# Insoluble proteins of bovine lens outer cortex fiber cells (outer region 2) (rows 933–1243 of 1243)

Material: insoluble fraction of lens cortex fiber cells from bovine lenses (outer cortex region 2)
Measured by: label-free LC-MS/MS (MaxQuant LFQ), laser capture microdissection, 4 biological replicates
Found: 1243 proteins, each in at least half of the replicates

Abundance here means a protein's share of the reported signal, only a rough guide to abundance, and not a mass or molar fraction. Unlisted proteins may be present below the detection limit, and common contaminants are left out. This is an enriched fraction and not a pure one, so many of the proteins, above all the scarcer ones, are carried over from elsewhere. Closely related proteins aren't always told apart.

symbol	description	abundance (ppm)	detected_in
FAU	Small ribosomal subunit protein eS30	7	4/4
LCMT1	Leucine carboxyl methyltransferase 1	7	4/4
ATP5ME	ATP synthase F(0) complex subunit e, mitochondrial	6.9	2/4
MTCH2	Mitochondrial carrier homolog 2	6.9	4/4
PLEKHA5	Pleckstrin homology domain containing A5	6.9	4/4
RPL34	60S ribosomal protein L34	6.9	3/4
EIF5B	Eukaryotic translation initiation factor 5B	6.9	4/4
VCL	Metavinculin	6.8	4/4
FMNL2	Formin-like protein 2	6.8	4/4
RPL21	60S ribosomal protein L21	6.8	4/4
CPT2	Carnitine O-palmitoyltransferase 2, mitochondrial	6.8	4/4
CELF1	CUGBP Elav-like family member 1	6.8	2/4
MBOAT1	Membrane bound O-acyltransferase domain containing 1	6.7	3/4
FBXL8	F-box/LRR-repeat protein 8	6.7	4/4
SSR4	Translocon-associated protein subunit delta	6.7	4/4
CYB5A	Cytochrome b5	6.7	3/4
OXSR1	Non-specific serine/threonine protein kinase	6.6	4/4
MSRA	Mitochondrial peptide methionine sulfoxide reductase	6.6	4/4
NDUFS7	NADH dehydrogenase [ubiquinone] iron-sulfur protein 7, mitochondrial	6.5	4/4
KDSR	3-ketodihydrosphingosine reductase	6.5	3/4
ACTR10	Actin-related protein 10	6.5	4/4
CALR	Calreticulin	6.4	3/4
DHDH	Trans-1,2-dihydrobenzene-1,2-diol dehydrogenase	6.4	4/4
CHID1	Chitinase domain-containing protein 1	6.4	3/4
TTC37	Tetratricopeptide repeat domain 37	6.3	4/4
DNAJB1	DnaJ homolog subfamily B member 1	6.3	4/4
DMTN	Dematin	6.3	3/4
UQCRB	Cytochrome b-c1 complex subunit 7	6.3	4/4
NEDD8	Ubiquitin-like protein NEDD8	6.1	3/4
MINPP1	2,3-bisphosphoglycerate 3-phosphatase	6.1	4/4
VPS4A	Vesicle-fusing ATPase	6.1	4/4
TMSB4	Thymosin beta-4	6	4/4
COA3	Cytochrome c oxidase assembly factor 3 homolog, mitochondrial	6	3/4
ARL1	ADP-ribosylation factor-like protein 1	6	3/4
PSME4	Proteasome activator complex subunit 4	6	4/4
RTL8A	Retrotransposon Gag-like protein 8	6	3/4
CUL1	Cullin 1	5.9	3/4
NMT1	Glycylpeptide N-tetradecanoyltransferase 1	5.9	4/4
TSG101	TSG101 protein	5.8	4/4
WBP2	WW domain binding protein 2	5.8	2/4
IQGAP2	IQ motif containing GTPase activating protein 2	5.8	4/4
PAFAH1B3	Platelet-activating factor acetylhydrolase IB subunit alpha1	5.8	4/4
STT3A	Dolichyl-diphosphooligosaccharide--protein glycosyltransferase subunit STT3A	5.8	3/4
ACTR1B	Beta-centractin	5.8	3/4
DAAM1	Dishevelled associated activator of morphogenesis 1	5.8	4/4
PARVB	Parvin beta	5.7	3/4
PDIA6	Protein disulfide-isomerase A6	5.7	4/4
PTPN23	Protein tyrosine phosphatase non-receptor type 23	5.7	4/4
COPB2	Coatomer subunit beta'	5.6	4/4
DRG1	Developmentally-regulated GTP-binding protein 1	5.6	4/4
VBP1	Prefoldin subunit 3	5.6	3/4
RAP2A	Ras-related protein Rap-2	5.6	3/4
COASY	Coenzyme A synthase	5.6	4/4
MATR3	Uncharacterized protein	5.5	3/4
TRAPPC6B	Trafficking protein particle complex subunit 6B	5.5	4/4
EPPK1	Uncharacterized protein	5.5	4/4
SIPA1L3	Signal induced proliferation associated 1 like 3	5.5	4/4
GSTM3	Glutathione S-transferase	5.4	4/4
RER1	Protein RER1	5.4	3/4
TGM2	Protein-glutamine gamma-glutamyltransferase 2	5.4	4/4
FBXO7	F-box only protein 7	5.4	2/4
HMOX2	Heme oxygenase (biliverdin-producing)	5.4	4/4
UACA	Uveal autoantigen with coiled-coil domains and ankyrin repeats protein	5.3	4/4
TRMT112	Multifunctional methyltransferase subunit TRM112-like protein	5.3	3/4
ECPAS	Ecm29 proteasome adaptor and scaffold	5.3	4/4
PFDN5	Prefoldin subunit 5	5.3	3/4
PVR	Uncharacterized protein	5.3	3/4
LPCAT1	Lysophosphatidylcholine acyltransferase 1	5.2	4/4
LRRC47	Leucine rich repeat containing 47	5.1	3/4
AIP	AH receptor-interacting protein	5.1	3/4
MAP1A	Microtubule associated protein 1A	5.1	4/4
PFN2	Profilin-2	5.1	2/4
GLS	Glutaminase	5.1	3/4
SORBS1	Sorbin and SH3 domain containing 1	5.1	4/4
DERL1	Derlin-1	5	4/4
PRPSAP2	Phosphoribosyl pyrophosphate synthase-associated protein 2	5	4/4
PRKAA2	5-AMP-activated protein kinase catalytic subunit alpha-2	5	3/4
ACO1	Cytoplasmic aconitate hydratase	4.9	2/4
PRKCA/PRKCB	Protein kinase C alpha type	4.9	4/4
TOLLIP	Toll-interacting protein	4.9	3/4
AS3MT	Arsenite methyltransferase	4.9	2/4
CDIPT	CDP-diacylglycerol--inositol 3-phosphatidyltransferase	4.9	4/4
NDUFB10	NADH dehydrogenase [ubiquinone] 1 beta subcomplex subunit 10	4.9	4/4
SNX27	Sorting nexin-27	4.9	4/4
HNRNPM	Heterogeneous nuclear ribonucleoprotein M	4.9	3/4
SPATA13	Uncharacterized protein	4.9	4/4
GMPR2	GMP reductase 2	4.8	2/4
DNAJC5	DnaJ homolog subfamily C member 5	4.8	4/4
AP2A1	AP-2 complex subunit alpha	4.8	4/4
IAH1	Isoamyl acetate-hydrolyzing esterase 1 homolog	4.7	4/4
DDB1	DNA damage-binding protein 1	4.7	4/4
CDK5	Cyclin-dependent kinase 5	4.7	4/4
LYPLA1	Acyl-protein thioesterase 1	4.7	3/4
MAGED2	MAGE family member D2	4.6	2/4
SCFD2	Sec1 family domain containing 2	4.6	4/4
LYPLA2	Lysophospholipase 2	4.5	3/4
SFPQ	Splicing factor proline and glutamine rich	4.5	3/4
ROCK2	Rho-associated protein kinase 2	4.4	4/4
VARS1	Valyl-tRNA synthetase	4.4	3/4
PREP	Prolyl endopeptidase	4.4	4/4
BAX	Apoptosis regulator BAX	4.4	3/4
EMD	EMD protein	4.4	2/4
RRAGA	Ras-related GTP-binding protein A	4.4	4/4
ANXA7	Annexin A7	4.3	4/4
FERMT2	FERMT2 protein	4.3	3/4
OGDH	2-oxoglutarate dehydrogenase complex component E1	4.3	4/4
PALLD	Palladin, cytoskeletal associated protein	4.2	4/4
ATP6V1C1	V-type proton ATPase subunit C 1	4.1	4/4
GNG7	Guanine nucleotide-binding protein G(I)/G(S)/G(O) subunit gamma-7	4.1	2/4
ACBD6	Acyl-CoA-binding domain-containing protein 6	4.1	4/4
DHRS7	Dehydrogenase/reductase (SDR family) member 7	4.1	4/4
MIA3	Transport and Golgi organization protein 1 homolog	4.1	3/4
OARD1	ADP-ribose glycohydrolase OARD1	4.1	4/4
ALDH3B1	Aldehyde dehydrogenase family 3 member B1	4.1	4/4
NUBP2	Cytosolic Fe-S cluster assembly factor NUBP2	4	3/4
SEC61A1	Protein transport protein Sec61 subunit alpha isoform 1	4	2/4
HSPA2	Heat shock-related 70 kDa protein 2	4	3/4
CDC42BPA	Non-specific serine/threonine protein kinase	4	3/4
STUB1	STIP1 homology and U-box containing protein 1	4	2/4
UBE3C	Ubiquitin protein ligase E3C	3.9	3/4
DDX5	DEAD box protein 5	3.9	2/4
NAPG	Gamma-soluble NSF attachment protein	3.9	3/4
OGA	O-GlcNAcase	3.9	4/4
PSMG1	Proteasome assembly chaperone 1	3.9	4/4
GRIN2D	Glutamate receptor	3.9	2/4
PPP2R5D	Serine/threonine-protein phosphatase 2A 56 kDa regulatory subunit	3.9	3/4
WFS1	Wolframin ER transmembrane glycoprotein	3.8	3/4
SSR1	Translocon-associated protein subunit alpha	3.8	2/4
CHMP5	Charged multivesicular body protein 5	3.8	3/4
MLF2	Uncharacterized protein	3.7	3/4
UPF1	UPF1 RNA helicase and ATPase	3.7	4/4
HDLBP	High density lipoprotein binding protein	3.7	3/4
ILK	Scaffold protein ILK	3.7	3/4
UBE4A	Ubiquitin conjugation factor E4 A	3.7	4/4
CPNE1	Copine-1	3.7	4/4
RPL29	Large ribosomal subunit protein eL29	3.7	4/4
NHS	NHS actin remodeling regulator	3.6	3/4
DHX9	ATP-dependent RNA helicase A	3.6	4/4
MTOR	Serine/threonine-protein kinase mTOR	3.6	4/4
ERP29	Endoplasmic reticulum resident protein 29	3.6	4/4
EIF2B2	Translation initiation factor eIF2B subunit beta	3.5	3/4
PKP4	Plakophilin 4	3.5	4/4
NARS	Asparagine--tRNA ligase, cytoplasmic	3.4	4/4
ZC3H15	Zinc finger CCCH domain-containing protein 15	3.4	4/4
SEC24C	SEC24 homolog C, COPII coat complex component	3.4	3/4
CD2AP	CD2 associated protein	3.4	4/4
RARS1	Arginine--tRNA ligase, cytoplasmic	3.4	3/4
SMAD2	Mothers against decapentaplegic homolog 2	3.4	3/4
RPL5	Large ribosomal subunit protein uL18	3.3	2/4
RPL13A	Large ribosomal subunit protein uL13	3.3	4/4
DNMBP	Dynamin-binding protein	3.3	4/4
NT5DC2	5-nucleotidase domain containing 2	3.2	4/4
DOLPP1	Dolichyldiphosphatase	3.2	4/4
QARS1	Glutamine--tRNA ligase	3.2	4/4
HNRNPR	Heterogeneous nuclear ribonucleoprotein R	3.2	4/4
EIF3F	Eukaryotic translation initiation factor 3 subunit F	3.2	3/4
HK1	Hexokinase-1	3.2	3/4
MDH1	Malate dehydrogenase, cytoplasmic	3.1	2/4
TBCA	Tubulin-specific chaperone A	3.1	3/4
CISD2	CDGSH iron-sulfur domain-containing protein 2	3.1	2/4
CDH13	Cadherin-13	3.1	2/4
PSMD14	26S proteasome regulatory subunit RPN11	3	2/4
IDH1	Isocitrate dehydrogenase [NADP] cytoplasmic	3	4/4
NANS	N-acetylneuraminate synthase	3	3/4
RASA1	Ras GTPase-activating protein 1	3	4/4
CSNK2A1	Casein kinase II subunit alpha	3	4/4
PAFAH1B2P68402	Platelet-activating factor acetylhydrolase IB subunit alpha2	2.9	4/4
METAP2	Methionine aminopeptidase 2	2.9	3/4
DDR1	Tyrosine-protein kinase receptor	2.9	2/4
FAH	Fumarylacetoacetase	2.9	4/4
EIF3G	Eukaryotic translation initiation factor 3 subunit G	2.9	3/4
TMX4	TMX4 protein	2.9	4/4
TUFM	Elongation factor Tu, mitochondrial	2.9	4/4
DGKA	Diacylglycerol kinase alpha	2.8	3/4
RAB9A	RAB9A, member RAS oncogene family	2.8	3/4
DIP2B	Disco interacting protein 2 homolog B	2.8	3/4
MEAK7	MTOR associated protein, eak-7 homolog	2.8	4/4
XPOT	Exportin-T	2.7	3/4
MAP7D1	MAP7 domain containing 1	2.6	3/4
NDUFA9	NADH dehydrogenase [ubiquinone] 1 alpha subcomplex subunit 9, mitochondrial	2.6	4/4
PANK4	4-phosphopantetheine phosphatase	2.6	4/4
MPC2	Mitochondrial pyruvate carrier	2.6	2/4
SNX18	Sorting nexin	2.6	2/4
LARP4	LARP4 protein	2.6	3/4
CCNY	Cyclin Y	2.5	2/4
PSMG2	Proteasome assembly chaperone 2	2.4	4/4
DRG2	Developmentally-regulated GTP-binding protein 2	2.4	4/4
CHMP1B	Charged multivesicular body protein 1b	2.4	4/4
CMPK1	UMP-CMP kinase	2.4	4/4
BUD31	Protein BUD31 homolog	2.4	3/4
SLC16A3	Solute carrier family 16 member 3	2.4	3/4
RPL37A	Large ribosomal subunit protein eL43	2.4	3/4
STK25	Serine/threonine-protein kinase 25	2.4	3/4
TLN2	Talin 2	2.3	3/4
EIF2A	Eukaryotic translation initiation factor 2A	2.3	3/4
CYB5R1	NADH-cytochrome b5 reductase 1	2.3	2/4
BTF3	Transcription factor BTF3	2.3	3/4
DERA	Deoxyribose-phosphate aldolase	2.3	3/4
PBXIP1	Pre-B-cell leukemia transcription factor-interacting protein 1	2.3	3/4
UFD1	Ubiquitin recognition factor in ER associated degradation 1	2.3	4/4
TECR	Very-long-chain enoyl-CoA reductase	2.3	4/4
SCP2	Sterol carrier protein 2	2.2	2/4
AP3B1	AP-3 complex subunit beta-1	2.2	2/4
PTPRM	Protein-tyrosine-phosphatase	2.2	2/4
TMCC1	Transmembrane and coiled-coil domain family 1	2.1	2/4
GCN1	GCN1 activator of EIF2AK4	2	4/4
LETM1	Mitochondrial proton/calcium exchanger protein	2	2/4
TCP11L1	T-complex 11 like 1	2	4/4
DDRGK1	DDRGK domain-containing protein 1	2	3/4
SACM1L	Phosphatidylinositol-3-phosphatase SAC1	1.9	3/4
NUDC	Nuclear migration protein nudC	1.9	2/4
SUCLG1	Succinate--CoA ligase [ADP/GDP-forming] subunit alpha, mitochondrial	1.9	2/4
FAF1	Fas (TNFRSF6) associated factor 1	1.9	4/4
SDHA	Succinate dehydrogenase [ubiquinone] flavoprotein subunit, mitochondrial	1.8	4/4
PIEZO1	Piezo-type mechanosensitive ion channel component	1.8	3/4
EXOC2	Exocyst complex component 2	1.8	3/4
ACO2	Aconitate hydratase, mitochondrial	1.8	2/4
RDH11	Retinol dehydrogenase 11	1.7	3/4
TM9SF3	Transmembrane 9 superfamily member	1.7	2/4
WLS	Wnt ligand secretion mediator	1.7	4/4
SND1	Staphylococcal nuclease domain-containing protein 1	1.7	3/4
CLGN	Calmegin	1.7	3/4
FBN1	Fibrillin-1	1.7	2/4
THOP1	Thimet oligopeptidase	1.7	3/4
CAPN1	Calpain-1 catalytic subunit	1.7	3/4
ARHGEF11	Rho guanine nucleotide exchange factor 11	1.6	3/4
PA2G4	Proliferation-associated 2G4	1.6	2/4
EIF4G3	Eukaryotic translation initiation factor 4 gamma 3	1.6	4/4
HSBP1	Heat shock factor-binding protein 1	1.6	3/4
NSF	Vesicle-fusing ATPase	1.6	3/4
ARHGAP10	Rho GTPase-activating protein 10	1.6	3/4
IPO4	Importin 4	1.5	4/4
RPS15	Small ribosomal subunit protein uS19	1.5	2/4
SEC62	Translocation protein SEC62	1.5	2/4
MBLAC2	Acyl-coenzyme A thioesterase MBLAC2	1.5	2/4
RMDN3	Regulator of microtubule dynamics protein 3	1.5	2/4
ATXN10	Ataxin-10	1.5	2/4
MPST	Sulfurtransferase	1.5	2/4
DTNA	Dystrobrevin	1.5	3/4
AP3D1	AP-3 complex subunit delta-1	1.5	3/4
ILVBL	2-hydroxyacyl-CoA lyase 2	1.5	3/4
VAC14	Protein VAC14 homolog	1.4	4/4
CDV3	Uncharacterized protein	1.4	2/4
NLN	Neurolysin, mitochondrial	1.4	2/4
DDX39B	Spliceosome RNA helicase DDX39B	1.4	3/4
CLCC1	Chloride channel CLIC-like protein 1	1.3	2/4
ACAA1	Acetyl-CoA acyltransferase 1	1.3	3/4
AARS1	Alanine--tRNA ligase	1.3	3/4
ORMDL1/ORMDL2/ORMDL3	ORM1-like protein 1	1.3	2/4
SEC23IP	SEC23 interacting protein	1.3	2/4
TBC1D15	TBC1 domain family member 15	1.3	3/4
GNG12	Guanine nucleotide-binding protein G(I)/G(S)/G(O) subunit gamma-12	1.3	3/4
SRPRA	Signal recognition particle receptor subunit alpha	1.3	3/4
GNB2	Guanine nucleotide-binding protein G(I)/G(S)/G(T) subunit beta-2	1.3	2/4
HSPBP1	HSPA (Heat shock 70kDa) binding protein, cytoplasmic cochaperone 1	1.2	3/4
RILPL1	RILP-like protein 1	1.2	4/4
NAA10	N-alpha-acetyltransferase 10	1.2	2/4
SETD3	Protein-histidine N-methyltransferase	1.2	2/4
DDX31	RNA helicase	1.1	3/4
HIP1R	Huntingtin interacting protein 1 related	1.1	3/4
DYNLRB1	Dynein light chain roadblock-type 1	1.1	2/4
ZW10	ZW10, kinetochore associated, homolog (Drosophila)	1.1	2/4
ANO10	Anoctamin	1.1	2/4
DCTN4	Dynactin subunit 4	1.1	2/4
GGA1	Golgi associated, gamma adaptin ear containing, ARF binding protein 1	1	3/4
MYH14	Myosin heavy chain 14	1	3/4
ARMC10	Armadillo repeat containing 10	1	2/4
EIF1B	Eukaryotic translation initiation factor 1B	1	3/4
CPT1B	Carnitine O-palmitoyltransferase 1, muscle isoform	1	3/4
PGM2	Phosphoglucomutase 2	0.99	3/4
CTPS1	CTP synthase	0.98	3/4
RAD23A	UV excision repair protein RAD23 homolog A	0.96	2/4
AFDN	Afadin, adherens junction formation factor	0.95	3/4
NAE1	NEDD8-activating enzyme E1 regulatory subunit	0.92	3/4
RPL32	Large ribosomal subunit protein eL32	0.92	2/4
ACSL3	Acyl-CoA synthetase long chain family member 3	0.9	2/4
RO60	Ro60, Y RNA binding protein	0.84	3/4
WASHC4	WASH complex subunit 4	0.83	2/4
NEDD4L	HECT-type E3 ubiquitin transferase	0.83	2/4
EPHX1	Epoxide hydrolase	0.79	2/4
SEC31A	SEC31 homolog A, COPII coat complex component	0.78	2/4
ACACA	Acetyl-CoA carboxylase 1	0.77	3/4
USE1	USE1-like protein	0.77	2/4
KIF3A	Kinesin-like protein	0.75	3/4
RIC8A	Chaperone Ric-8A	0.75	4/4
UAP1L1	UDP-N-acetylglucosamine pyrophosphorylase 1 like 1	0.74	2/4
CHMP1A	Charged multivesicular body protein 1a	0.69	2/4
CP	Ceruloplasmin	0.67	4/4
ALDH16A1	Aldehyde dehydrogenase family 16 member A1	0.61	2/4
SEC11A	Signal peptidase complex catalytic subunit SEC11A	0.61	2/4
ATXN2	Ataxin 2	0.6	2/4
CDK6	Cyclin dependent kinase 6	0.57	2/4
CAD	Aspartate carbamoyltransferase	0.56	2/4
NBAS	NBAS subunit of NRZ tethering complex	0.56	2/4
MYH1	Myosin-1	0.56	4/4
TMTC3	Dolichyl-phosphate-mannose--protein mannosyltransferase	0.52	3/4
ascc3	Activating signal cointegrator 1 complex subunit 3	0.52	2/4
ASS1	Argininosuccinate synthase	0.52	3/4
ESYT1	Extended synaptotagmin 1	0.52	2/4
CARMIL1	Capping protein regulator and myosin 1 linker 1	0.51	2/4
HACD3	Very-long-chain (3R)-3-hydroxyacyl-CoA dehydratase 3	0.5	2/4
PIN4	Peptidyl-prolyl cis-trans isomerase NIMA-interacting 4	0.45	2/4
RAPH1	Ras association (RalGDS/AF-6) and pleckstrin homology domains 1	0.42	2/4
PNPLA6	Patatin like phospholipase domain containing 6	0.41	2/4
FRYL	FRY like transcription coactivator	0.4	2/4
RBBP7/RBBP4	Histone-binding protein RBBP7	0.38	2/4
PIP4K2C	Phosphatidylinositol 5-phosphate 4-kinase type-2 gamma	0.37	2/4
NIBAN1	Niban apoptosis regulator 1	0.36	2/4
DNAJC13	DnaJ heat shock protein family (Hsp40) member C13	0.34	2/4
SLC22A4	Solute carrier family 22 member 4	0.24	2/4
ACLY	ATP-citrate synthase	0.12	2/4